== metQ, Lipoprotein, Citrobacter rodentium ==

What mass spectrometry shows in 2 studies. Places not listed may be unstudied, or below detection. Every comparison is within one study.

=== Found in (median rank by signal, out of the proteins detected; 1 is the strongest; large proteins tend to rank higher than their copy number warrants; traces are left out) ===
- colon epithelium (Mus musculus with Citrobacter rodentium) | rank 3800 of 6300 (1 study)

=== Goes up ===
- wild-type C. rodentium-attached cells (6 dpi) vs uninfected, in EpCAM+ colonic epithelial cells sorted from distal colon of C57BL/6 mice: 38x (n=3)
- CRM12 C. rodentium-attached cells (6 dpi) vs uninfected, in EpCAM+ colonic epithelial cells sorted from distal colon of C57BL/6 mice: 13x (n=3)
- C. rodentium-attached vs non-attached cells, wild-type infection at 6 dpi, in EpCAM+ colonic epithelial cells sorted from distal colon of C57BL/6 mice: 14x (n=3)
- C. rodentium-attached vs non-attached cells, CRM12 infection at 6 dpi, in EpCAM+ colonic epithelial cells sorted from distal colon of C57BL/6 mice: 5.5x (n=3)